# I79_019105 (26S protease regulatory subunit S10B) in Cricetulus griseus [G3I6I1]

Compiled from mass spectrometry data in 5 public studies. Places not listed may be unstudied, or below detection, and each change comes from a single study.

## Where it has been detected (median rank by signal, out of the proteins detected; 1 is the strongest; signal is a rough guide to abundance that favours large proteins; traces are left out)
  CHO-K1 cells — #600 of 4400 (3 studies, 370 to 950)
  CHO-K1GS cells — #770 of 4700 (1 study)
  V79 cells — #1100 of 2200 (1 study)

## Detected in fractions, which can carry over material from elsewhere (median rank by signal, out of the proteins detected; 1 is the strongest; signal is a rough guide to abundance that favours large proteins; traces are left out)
  CHO cells, subcellular fractions pooled — #580 of 4600 (1 study)